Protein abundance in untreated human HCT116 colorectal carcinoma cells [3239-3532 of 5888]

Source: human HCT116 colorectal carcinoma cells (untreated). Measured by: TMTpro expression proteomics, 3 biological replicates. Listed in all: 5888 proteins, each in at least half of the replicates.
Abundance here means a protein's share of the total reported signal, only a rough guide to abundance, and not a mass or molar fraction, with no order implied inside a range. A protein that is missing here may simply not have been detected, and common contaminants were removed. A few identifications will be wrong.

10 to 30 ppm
AAGAB; ABHD11; ACAP2; ACP2; ACTA1; ACTN3; ACTR1B; ADGRE5.
AKT2; ALAS1; ALDH3A2; ALDH6A1; ALKBH3; ANKRD40; APBB2; APMAP.
AQR; ARHGAP17; ARHGEF1; ARID2; ARL2BP; ARL8B; ARMH3; ASB6.
ATAD1; ATAD3B; ATP1B3; ATP5MK; ATP5PB; ATPAF1; ATRX; AUP1.
BAZ1A; BAZ2A; BBX; BCAR1; BIN3; BRAP; CADM4; CAMK2G.
CARNMT1; CBX8; CCDC57; CCND1; CD40; CDCA2; CDK8; CDKN1A.
CDKN2AIP; CENATAC; CERT1; CFAP36; CMAS; CMTR1; CNTRL; COMMD1.
COPRS; COQ3; CRNKL1; CRYBG1; CST3; CSTF2T; CWC25; CYFIP2.
DDA1; DDX41; DHX57; DNAAF2; DUS2; DUSP12; EHMT1; EIF2B4.
EIF2D; EIF4E2; EMC8; ERI1; ERLIN2; ERVK3-1; ESS2; ESYT2.
EXOC1; EZH2; FAF2; FAM98A; FANCI; FASTKD2; FBXO3; FGFR1OP2.
FKBP15; FKBP8; FLAD1; FLOT2; FOSL1; FTSJ1; FXR2; FYCO1.
GALNS; GALNT2; GATAD2B; GCAT; GCC2; GEMIN4; GFM2; GLIPR2.
GPATCH11; GPATCH8; GTF3C5; GTPBP1; H2BC5; HAUS4; HEATR3; HIKESHI.
HINT2; HIP1; HM13; INTS3; IREB2; IRF2BP2; ITCH; ITGAV.
KAT8; KCTD17; KGD4; KIF14; KIF20B; KIF21A; KLC3; KPNA1.
KRAS; LAGE3; LDB1; LLGL2; LMAN2; LYSMD2; M6PR; MAGI1.
MAN2B1; MAP3K20; MAPK14; MBD2; MCCC1; MICA; MIER1; MND1.
MOV10; MPG; MRFAP1; MRPL13; MRPL21; MRPL22; MRPL27; MRPL43.
MRPL47; MRPL57; MRPL9; MRPS15; MRPS21; MSI2; MSRA; MYO1D.
MYO9B; NAB2; NCDN; NCK1; NCLN; NCSTN; NECTIN3; NELFB.
NFKB1; NFKBIB; NOM1; NOP10; NSDHL; NSMAF; NSMCE4A; NUB1.
NUBP2; ODC1; ORC6; OXA1L; OXR1; P4HTM; PACS1; PAK4.
PALS2; PANK3; PANK4; PARD6B; PAXBP1; PDCL; PDE6D; PLA2G4A.
PLAUR; PLD3; PLOD2; PMF1; PML; POLR3A; POLRMT; PPFIA4.
PPIP5K2; PPP1R11; PTBP3; PTPN2; QSOX2; RAB23; RAB5B; RAC3.
RBKS; RDH13; RECQL4; RELA; REPIN1; RHOG; RIMOC1; RNASEH1.
RNF181; RNGTT; RPF1; RPL7L1; RPS6KA3; SACM1L; SCAF4; SCAMP1.
SDF2L1; SEC11A; SETD7; SFSWAP; SGPL1; SIPA1; SIPA1L3; SLC25A24.
SLC25A4; SLC27A2; SLC39A10; SMG1; SP3; SRFBP1; STK10; STK26.
STK4; STRIP1; STX12; STXBP1; SYMPK; SZRD1; TAB1; TASOR2.
TAX1BP1; TBRG4; THOC1; TIMM50; TP53BP2; TPK1; TRAPPC1; TRAPPC4.
TRIM26; TRIM33; TRMT1L; TTC38; TXNDC9; TYW5; UBAC1; UBE2D2.
UNC119B; UQCRQ; USP11; USP24; USP3; USP36; USP47; USP8.
UTP11; UTP23; UTP6; WDCP; WDR41; WDR74; WIZ; YARS2.
ZBTB21; ZC3H8; ZC3HAV1L; ZCRB1; ZFYVE19; ZMIZ1; ZMYM4; ZMYND8.
ZNF148; ZNF24; ZNF280C; ZNF732; ZNF787; ZNHIT3.